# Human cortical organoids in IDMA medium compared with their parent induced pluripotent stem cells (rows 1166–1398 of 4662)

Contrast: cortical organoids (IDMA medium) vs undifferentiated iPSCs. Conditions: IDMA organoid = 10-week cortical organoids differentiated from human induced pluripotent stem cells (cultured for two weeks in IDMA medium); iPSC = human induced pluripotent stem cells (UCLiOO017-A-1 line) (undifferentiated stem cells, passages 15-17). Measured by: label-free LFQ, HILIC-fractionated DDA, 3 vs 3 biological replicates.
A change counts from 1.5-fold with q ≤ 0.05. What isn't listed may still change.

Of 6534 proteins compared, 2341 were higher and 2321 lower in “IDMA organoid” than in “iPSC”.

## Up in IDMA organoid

| gene | protein | fold | replicates agreeing | q |
| --- | --- | --- | --- | --- |
| SBF2 | Myotubularin-related protein 13 | 6.6× | 3/3 | 1e-05 |
| EVL | Ena/VASP-like protein | 6.6× | 3/3 | 6e-05 |
| DLG4 | Disks large homolog 4 | 6.6× | 3/3 | 3e-06 |
| SEPTIN6 | Septin-6 | 6.5× | 3/3 | 3e-05 |
| NCDN | Neurochondrin | 6.5× | 3/3 | 4e-06 |
| DCTN3 | Dynactin subunit 3 | 6.4× | 3/3 | 3e-06 |
| RMC1 | Regulator of MON1-CCZ1 complex | 6.4× | 3/3 | 0.001 |
| TUSC3 | Dolichyl-diphosphooligosaccharide--protein glycosyltransferase subunit TUSC3 | 6.4× | 3/3 | 0.0003 |
| CHMP6 | Charged multivesicular body protein 6 | 6.4× | 3/3 | 1e-05 |
| ATP6V1H | V-type proton ATPase subunit H | 6.4× | 3/3 | 3e-06 |
| PNPO | Pyridoxine-5'-phosphate oxidase | 6.4× | 3/3 | 7e-05 |
| TIPRL | TIP41-like protein | 6.3× | 3/3 | 2e-05 |
| RAB10 | Ras-related protein Rab-10 | 6.3× | 3/3 | 5e-06 |
| TTL | Tubulin--tyrosine ligase | 6.3× | 3/3 | 0.0001 |
| SNX4 | Sorting nexin-4 | 6.3× | 3/3 | 0.0001 |
| LGALSL | Galectin-related protein | 6.3× | 3/3 | 3e-05 |
| CEP170 | Centrosomal protein of 170 kDa | 6.3× | 3/3 | 1e-06 |
| BRSK2 | Serine/threonine-protein kinase BRSK2 | 6.2× | 3/3 | 5e-05 |
| MYCBP2 | E3 ubiquitin-protein ligase MYCBP2 | 6.2× | 3/3 | 7e-06 |
| PIP5K1C | Phosphatidylinositol 4-phosphate 5-kinase type-1 gamma | 6.2× | 3/3 | 2e-05 |
| RRAGA | Ras-related GTP-binding protein A | 6.2× | 3/3 | 0.0003 |
| GLS | Glutaminase kidney isoform, mitochondrial | 6.2× | 3/3 | 9e-05 |
| MARCKS | Myristoylated alanine-rich C-kinase substrate | 6.2× | 3/3 | 3e-06 |
| IGSF8 | Immunoglobulin superfamily member 8 | 6.2× | 3/3 | 4e-06 |
| DYNLL2 | Dynein light chain 2, cytoplasmic | 6.2× | 3/3 | 9e-05 |
| CCP110 | Centriolar coiled-coil protein of 110 kDa | 6.2× | 3/3 | 0.0004 |
| STMN3 | Stathmin-3 | 6.2× | 3/3 | 4e-05 |
| MARK1 | Serine/threonine-protein kinase MARK1 | 6.2× | 3/3 | 4e-06 |
| NCKAP1 | Nck-associated protein 1 | 6.2× | 3/3 | 7e-06 |
| MBLAC2 | Acyl-coenzyme A thioesterase MBLAC2 | 6.1× | 3/3 | 4e-05 |
| ALCAM | CD166 antigen | 6.1× | 3/3 | 0.0002 |
| IDH3A | Isocitrate dehydrogenase [NAD] subunit alpha, mitochondrial | 6.1× | 3/3 | 3e-05 |
| NACAD | NAC-alpha domain-containing protein 1 | 6× | 3/3 | 0.002 |
| GNAS | Guanine nucleotide-binding protein G(s) subunit alpha isoforms XLas | 6× | 3/3 | 3e-06 |
| YWHAB | 14-3-3 protein beta/alpha | 6× | 3/3 | 0.02 |
| TCEAL3 | Transcription elongation factor A protein-like 3 | 6× | 3/3 | 6e-05 |
| TTYH3 | Protein tweety homolog 3 | 6× | 3/3 | 0.0002 |
| TMEM11 | Transmembrane protein 11, mitochondrial | 6× | 3/3 | 0.0002 |
| VPS52 | Vacuolar protein sorting-associated protein 52 homolog | 5.9× | 3/3 | 4e-05 |
| TOLLIP | Toll-interacting protein | 5.9× | 3/3 | 0.0001 |
| CYB5R1 | NADH-cytochrome b5 reductase 1 | 5.9× | 3/3 | 0.0002 |
| ACO2 | Aconitate hydratase, mitochondrial | 5.9× | 3/3 | 9e-06 |
| CLCN3 | H(+)/Cl(-) exchange transporter 3 | 5.9× | 3/3 | 2e-05 |
| ETHE1 | Persulfide dioxygenase ETHE1, mitochondrial | 5.9× | 3/3 | 0.0002 |
| MARCHF5 | E3 ubiquitin-protein ligase MARCHF5 | 5.8× | 3/3 | 8e-05 |
| PTMS | Parathymosin | 5.8× | 3/3 | 0.001 |
| H1-10 | Histone H1.10 | 5.7× | 3/3 | 7e-05 |
| MARK4 | MAP/microtubule affinity-regulating kinase 4 | 5.7× | 3/3 | 0.0002 |
| PTPRS | Receptor-type tyrosine-protein phosphatase S | 5.7× | 3/3 | 6e-05 |
| PPP1R21 | Protein phosphatase 1 regulatory subunit 21 | 5.7× | 3/3 | 5e-06 |
| WDR13 | WD repeat-containing protein 13 | 5.7× | 3/3 | 1e-05 |
| GDAP1 | Ganglioside-induced differentiation-associated protein 1 | 5.7× | 3/3 | 8e-06 |
| NUDT2 | Bis(5'-nucleosyl)-tetraphosphatase [asymmetrical] | 5.7× | 3/3 | 1e-05 |
| AP2B1 | AP-2 complex subunit beta | 5.6× | 3/3 | 7e-06 |
| PDXK | Pyridoxal kinase | 5.6× | 3/3 | 2e-05 |
| IRGQ | Immunity-related GTPase family Q protein | 5.6× | 3/3 | 4e-06 |
| SFXN1 | Sideroflexin-1 | 5.6× | 3/3 | 3e-06 |
| BTBD17 | BTB/POZ domain-containing protein 17 | 5.6× | 3/3 | 0.0003 |

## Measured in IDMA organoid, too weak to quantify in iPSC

| gene name | protein | replicates detected |
| --- | --- | --- |
| MEIS2/MEIS1 | Homeobox protein Meis2 | 3/3 |
| TTC9B | Tetratricopeptide repeat protein 9B | 3/3 |
| CCDC136 | Coiled-coil domain-containing protein 136 | 3/3 |
| GNB5 | Guanine nucleotide-binding protein subunit beta-5 | 3/3 |
| AMN1 | Protein AMN1 homolog | 3/3 |
| FAT4 | Protocadherin Fat 4 | 3/3 |
| NECAB1 | N-terminal EF-hand calcium-binding protein 1 | 3/3 |
| SCN3B | Sodium channel regulatory subunit beta-3 | 3/3 |
| CD99L2 | CD99 antigen-like protein 2 | 3/3 |
| NUDT14 | Uridine diphosphate glucose pyrophosphatase NUDT14 | 3/3 |
| KCNAB2 | Voltage-gated potassium channel subunit beta-2 | 3/3 |
| TSPAN14 | Tetraspanin-14 | 3/3 |
| PPP3CC | Serine/threonine-protein phosphatase 2B catalytic subunit gamma isoform | 3/3 |
| CPNE8 | Copine-8 | 3/3 |
| PIP4P1 | Type 1 phosphatidylinositol 4,5-bisphosphate 4-phosphatase | 3/3 |
| TOMM40L | Mitochondrial import receptor subunit TOM40B | 3/3 |
| FOXG1 | Forkhead box protein G1 | 3/3 |
| SCRN3 | Secernin-3 | 3/3 |
| PIK3CA | Phosphatidylinositol 4,5-bisphosphate 3-kinase catalytic subunit alpha isoform | 3/3 |
| SAT2 | Thialysine N-epsilon-acetyltransferase | 3/3 |
| SMARCD3 | SWI/SNF-related matrix-associated actin-dependent regulator of chromatin subfamily D member 3 | 3/3 |
| BLTP1 | Bridge-like lipid transfer protein family member 1 | 3/3 |
| CELF5 | CUGBP Elav-like family member 5 | 3/3 |
| STMN4 | Stathmin-4 | 3/3 |
| FAM120C | Constitutive coactivator of PPAR-gamma-like protein 2 | 3/3 |
| CDH11 | Cadherin-11 | 3/3 |
| PSD2 | PH and SEC7 domain-containing protein 2 | 3/3 |
| ERC2 | ERC protein 2 | 3/3 |
| CLSTN3 | Calsyntenin-3 | 3/3 |
| GRM3 | Metabotropic glutamate receptor 3 | 3/3 |
| GUCY1A2 | Guanylate cyclase soluble subunit alpha-2 | 3/3 |
| ABLIM2 | Actin-binding LIM protein 2 | 3/3 |
| DPP10 | Inactive dipeptidyl peptidase 10 | 3/3 |
| PRSS23 | Serine protease 23 | 3/3 |
| ZNF148 | Zinc finger protein 148 | 3/3 |
| PAG1 | Phosphoprotein associated with glycosphingolipid-enriched microdomains 1 | 3/3 |
| KATNAL1 | Katanin p60 ATPase-containing subunit A-like 1 | 3/3 |
| PACS2 | Phosphofurin acidic cluster sorting protein 2 | 3/3 |
| CACNG8 | Voltage-dependent calcium channel gamma-8 subunit | 3/3 |
| PLCL1 | Inactive phospholipase C-like protein 1 | 3/3 |
| CLVS2 | Clavesin-2 | 3/3 |
| CELSR3 | Cadherin EGF LAG seven-pass G-type receptor 3 | 3/3 |
| TMLHE | Trimethyllysine dioxygenase, mitochondrial | 3/3 |
| NDUFC1 | NADH dehydrogenase [ubiquinone] 1 subunit C1, mitochondrial | 3/3 |
| SV2B | Synaptic vesicle glycoprotein 2B | 3/3 |
| ACSF2 | Medium-chain acyl-CoA ligase ACSF2, mitochondrial | 3/3 |
| PTN | Pleiotrophin | 3/3 |
| LIPG | Endothelial lipase | 3/3 |
| RAB4B | Ras-related protein Rab-4B | 3/3 |
| MRC2 | C-type mannose receptor 2 | 3/3 |
| GRID1 | Glutamate receptor ionotropic, delta-1 | 3/3 |
| AHNAK2 | Protein AHNAK2 | 3/3 |
| BTBD8 | BTB/POZ domain-containing protein 8 | 3/3 |
| NUBP2 | Cytosolic Fe-S cluster assembly factor NUBP2 | 3/3 |
| ICAM5 | Intercellular adhesion molecule 5 | 3/3 |
| CPEB4 | Cytoplasmic polyadenylation element-binding protein 4 | 3/3 |
| HS6ST2 | Heparan-sulfate 6-O-sulfotransferase 2 | 3/3 |
| DOC2A | Double C2-like domain-containing protein alpha | 3/3 |
| CAMK1 | Calcium/calmodulin-dependent protein kinase type 1 | 3/3 |

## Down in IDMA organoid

| gene name | name | fold | replicates agreeing | q |
| --- | --- | --- | --- | --- |
| MRTO4 | mRNA turnover protein 4 homolog | 7.3× | 3/3 | 4e-05 |
| HELZ | Probable helicase with zinc finger domain | 7.3× | 3/3 | 6e-05 |
| LYAR | Cell growth-regulating nucleolar protein | 7.2× | 3/3 | 8e-06 |
| ADSL | Adenylosuccinate lyase | 7.2× | 3/3 | 4e-06 |
| SRA1 | Steroid receptor RNA activator 1 | 7.1× | 3/3 | 2e-05 |
| GLE1 | mRNA export factor GLE1 | 7.1× | 3/3 | 3e-05 |
| KRR1 | KRR1 small subunit processome component homolog | 7.1× | 3/3 | 9e-05 |
| ZNF687 | Zinc finger protein 687 | 7.1× | 2/2 | 4e-05 |
| TLN1 | Talin-1 | 7.1× | 3/3 | 5e-07 |
| TMOD3 | Tropomodulin-3 | 7.1× | 3/3 | 2e-05 |
| UTP4 | U3 small nucleolar RNA-associated protein 4 homolog | 7.1× | 3/3 | 2e-05 |
| POLR3B | DNA-directed RNA polymerase III subunit RPC2 | 7× | 3/3 | 2e-05 |
| MSH3 | DNA mismatch repair protein Msh3 | 6.9× | 3/3 | 8e-06 |
| KDM3B | Lysine-specific demethylase 3B | 6.9× | 3/3 | 3e-06 |
| SEPHS1 | Selenide, water dikinase 1 | 6.9× | 3/3 | 2e-06 |
| SLC2A1 | Solute carrier family 2, facilitated glucose transporter member 1 | 6.9× | 3/3 | 2e-05 |
| UGDH | UDP-glucose 6-dehydrogenase | 6.9× | 3/3 | 7e-07 |
| TRIP11 | Thyroid receptor-interacting protein 11 | 6.8× | 3/3 | 0.0002 |
| BUD23 | 18S rRNA (guanine-N(7))-methyltransferase | 6.8× | 3/3 | 6e-05 |
| UNG | Uracil-DNA glycosylase | 6.8× | 3/3 | 3e-05 |
| IDE | Insulin-degrading enzyme | 6.8× | 3/3 | 3e-06 |
| CRLF3 | Cytokine receptor-like factor 3 | 6.8× | 3/3 | 4e-05 |
| DDX24 | ATP-dependent RNA helicase DDX24 | 6.8× | 3/3 | 4e-06 |
| WIPF2 | WAS/WASL-interacting protein family member 2 | 6.7× | 3/3 | 0.0002 |
| DHX16 | Pre-mRNA-splicing factor ATP-dependent RNA helicase DHX16 | 6.7× | 3/3 | 6e-05 |
| PUM3 | Pumilio homolog 3 | 6.7× | 3/3 | 2e-05 |
| TMA16 | Translation machinery-associated protein 16 | 6.7× | 3/3 | 1e-05 |
| ARHGAP12 | Rho GTPase-activating protein 12 | 6.7× | 3/3 | 1e-05 |
| TNKS1BP1 | 182 kDa tankyrase-1-binding protein | 6.7× | 3/3 | 1e-06 |
| TBL3 | Transducin beta-like protein 3 | 6.6× | 3/3 | 3e-06 |
| RPL22 | Large ribosomal subunit protein eL22 | 6.6× | 2/2 | 9e-06 |
| IGF2BP3 | Insulin-like growth factor 2 mRNA-binding protein 3 | 6.6× | 3/3 | 2e-05 |
| TAF7 | Transcription initiation factor TFIID subunit 7 | 6.6× | 3/3 | 0.004 |
| RRP12 | RRP12-like protein | 6.6× | 3/3 | 5e-06 |
| FUBP3 | Far upstream element-binding protein 3 | 6.6× | 3/3 | 9e-06 |
| PCNA | Proliferating cell nuclear antigen | 6.6× | 3/3 | 1e-06 |
| TJP1 | Tight junction protein 1 | 6.5× | 3/3 | 7e-06 |
| HNRNPAB | Heterogeneous nuclear ribonucleoprotein A/B | 6.5× | 3/3 | 0.0008 |
| RBM6 | RNA-binding protein 6 | 6.5× | 3/3 | 9e-06 |
| IMP3 | U3 small nucleolar ribonucleoprotein protein IMP3 | 6.5× | 3/3 | 4e-05 |
| PLCB3 | 1-phosphatidylinositol 4,5-bisphosphate phosphodiesterase beta-3 | 6.5× | 3/3 | 5e-06 |
| OGFOD1 | Prolyl 3-hydroxylase OGFOD1 | 6.4× | 3/3 | 0.001 |
| SIRT1 | NAD-dependent protein deacetylase sirtuin-1 | 6.4× | 3/3 | 0.001 |
| HEATR1 | HEAT repeat-containing protein 1 | 6.4× | 3/3 | 6e-06 |
| FKBP10 | Peptidyl-prolyl cis-trans isomerase FKBP10 | 6.4× | 3/3 | 7e-06 |
| PATZ1 | POZ-, AT hook-, and zinc finger-containing protein 1 | 6.4× | 2/2 | 0.001 |
| WDR12 | Ribosome biogenesis protein WDR12 | 6.3× | 3/3 | 2e-06 |
| NAA50 | N-alpha-acetyltransferase 50 | 6.2× | 3/3 | 2e-05 |
| WDR3 | WD repeat-containing protein 3 | 6.2× | 3/3 | 4e-06 |
| UBE2G1 | Ubiquitin-conjugating enzyme E2 G1 | 6.2× | 3/3 | 3e-05 |
| EXOSC10 | Exosome complex component 10 | 6.2× | 3/3 | 3e-06 |
| KEAP1 | Kelch-like ECH-associated protein 1 | 6.2× | 2/2 | 0.0001 |
| DCP1B | mRNA-decapping enzyme 1B | 6.1× | 3/3 | 5e-05 |
| AFG2A | ATPase family gene 2 protein homolog A | 6.1× | 3/3 | 4e-05 |
| GTF3C4 | General transcription factor 3C polypeptide 4 | 6.1× | 3/3 | 2e-05 |
| ANXA11 | Annexin A11 | 6.1× | 3/3 | 4e-06 |
| METTL3 | N(6)-adenosine-methyltransferase catalytic subunit METTL3 | 6.1× | 3/3 | 0.0007 |
| RRP1B | Ribosomal RNA processing protein 1 homolog B | 6× | 3/3 | 2e-05 |

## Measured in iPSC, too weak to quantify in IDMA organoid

| gene | protein | replicates detected |
| --- | --- | --- |
| FOXO1 | Forkhead box protein O1 | 3/3 |
| TOP3A | DNA topoisomerase 3-alpha | 3/3 |
| FAM133B | Protein FAM133B | 3/3 |
| GRB7 | Growth factor receptor-bound protein 7 | 3/3 |
| PSMG4 | Proteasome assembly chaperone 4 | 3/3 |
| TAF8 | Transcription initiation factor TFIID subunit 8 | 3/3 |
| DNA2 | DNA replication ATP-dependent helicase/nuclease DNA2 | 3/3 |
| RRP36 | Ribosomal RNA processing protein 36 homolog | 3/3 |
| INPP5B | Type II inositol 1,4,5-trisphosphate 5-phosphatase | 3/3 |
| TOE1 | Target of EGR1 protein 1 | 3/3 |
| LSM3 | U6 snRNA-associated Sm-like protein LSm3 | 3/3 |
| GLI2 | Zinc finger protein GLI2 | 3/3 |
| RAD18 | E3 ubiquitin-protein ligase RAD18 | 3/3 |
| SCML2 | Sex comb on midleg-like protein 2 | 3/3 |
| SURF2 | Surfeit locus protein 2 | 3/3 |
| C1orf226 | Uncharacterized protein C1orf226 | 3/3 |
| RBM19 | Probable RNA-binding protein 19 | 3/3 |
| PAN3 | PAN2-PAN3 deadenylation complex subunit PAN3 | 3/3 |
| ZNF121 | Zinc finger protein 121 | 3/3 |
| NOL8 | Nucleolar protein 8 | 3/3 |
| NEPRO | Nucleolus and neural progenitor protein | 3/3 |
| SETX | Probable helicase senataxin | 3/3 |
| HAUS8 | HAUS augmin-like complex subunit 8 | 3/3 |
| AVEN | Cell death regulator Aven | 3/3 |
| DCTD | Deoxycytidylate deaminase | 3/3 |
| TAX1BP3 | Tax1-binding protein 3 | 3/3 |
| CLN6 | Ceroid-lipofuscinosis neuronal protein 6 | 3/3 |
| RNF181 | E3 ubiquitin-protein ligase RNF181 | 3/3 |
| CHEK2 | Serine/threonine-protein kinase Chk2 | 3/3 |
| RPS19BP1 | Active regulator of SIRT1 | 3/3 |
| INTS2 | Integrator complex subunit 2 | 3/3 |
| KIF1C | Kinesin-like protein KIF1C | 3/3 |
| LOXL2 | Lysyl oxidase homolog 2 | 3/3 |
| COBL | Protein cordon-bleu | 3/3 |
| TSEN15 | tRNA-splicing endonuclease subunit Sen15 | 3/3 |
| LIN28B | Protein lin-28 homolog B | 3/3 |
| ETV6 | Transcription factor ETV6 | 3/3 |
| CCDC137 | Coiled-coil domain-containing protein 137 | 3/3 |
| POGLUT2 | Protein O-glucosyltransferase 2 | 3/3 |
| CAPN6 | Calpain-6 | 3/3 |
| MME | Neprilysin | 3/3 |
| SPINDOC | Spindlin interactor and repressor of chromatin-binding protein | 3/3 |
| CENPH | Centromere protein H | 3/3 |
| TMEM131 | Transmembrane protein 131 | 3/3 |
| SHMT1 | Serine hydroxymethyltransferase, cytosolic | 3/3 |
| HMGN3 | High mobility group nucleosome-binding domain-containing protein 3 | 3/3 |
| PUS3 | tRNA pseudouridine(38/39) synthase | 3/3 |
| SNTB1 | Beta-1-syntrophin | 3/3 |
| DDX55 | ATP-dependent RNA helicase DDX55 | 3/3 |
| MGAT1 | Alpha-1,3-mannosyl-glycoprotein 2-beta-N-acetylglucosaminyltransferase | 3/3 |
| LMCD1 | LIM and cysteine-rich domains protein 1 | 3/3 |
| ZNHIT6 | Box C/D snoRNA protein 1 | 3/3 |
| CDCA5 | Sororin | 3/3 |
| TBL1X | F-box-like/WD repeat-containing protein TBL1X | 3/3 |
| TTC39C | Tetratricopeptide repeat protein 39C | 3/3 |
| NCAPH2 | Condensin-2 complex subunit H2 | 3/3 |
| TOPBP1 | DNA topoisomerase 2-binding protein 1 | 3/3 |
| UBE2T | Ubiquitin-conjugating enzyme E2 T | 3/3 |